== Nfkb2 – Nuclear factor kappa B subunit 2, Rattus norvegicus ==

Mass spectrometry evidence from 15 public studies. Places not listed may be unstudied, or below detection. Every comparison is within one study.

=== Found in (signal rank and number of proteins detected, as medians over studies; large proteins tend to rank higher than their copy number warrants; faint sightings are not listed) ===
NR8383 cells  rank 1100 of 6000 (1 study)
R28 cells  rank 1200 of 4200 (1 study)
biotube graft  rank 880 of 1600 (1 study)
glomerulus  rank 2100 of 6200 (1 study)
heart  rank 2300 of 6700 (1 study)
liver  rank 2100 of 4100 (1 study)
cardiomyocytes  rank 2600 of 4700 (2 studies, 2400 to 2700)
right atrium  rank 2900 of 5700 (1 study)
left atrium  rank 3000 of 5600 (1 study)
left ventricle  rank 3000 of 5400 (1 study)
kidney tubules  rank 3200 of 5900 (1 study)
atrial cardiomyocytes  rank 2700 of 4400 (1 study)
right ventricle  rank 3200 of 5300 (1 study)
bone marrow mesenchymal stromal cells  rank 3700 of 7300 (1 study)
primitive heart tube  rank 4200 of 7100 (1 study)
heart primordium  rank 4800 of 7200 (1 study)

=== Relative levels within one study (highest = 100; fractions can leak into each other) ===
microvascular fragment spheroids 100, angiotumoroids 66, tumor cell spheroids 43

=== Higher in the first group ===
angiotumoroids of primary rat breast tumor cells co-cultured with adipose-derived microvascular fragments in low-attachment culture vs spheroids of primary rat breast tumor cells grown in low-attachment culture; angiotumoroid (tumor cells plus microvascular fragments) vs tumor cell spheroid: 1.5-fold (n=4)
membrane-enriched fraction of rat L6 myoblast cell line differentiated into myotubes; 3 days of differentiation vs undifferentiated myoblasts: 1.4-fold (n=3)
membrane-enriched fraction of rat L6 myoblast cell line differentiated into myotubes; 7-day myotubes vs undifferentiated myoblasts: 1.7-fold (n=3)
neonatal rat ventricular myocytes in culture; Tbx18 transduction vs GFP transduction: 1.3-fold (n=5)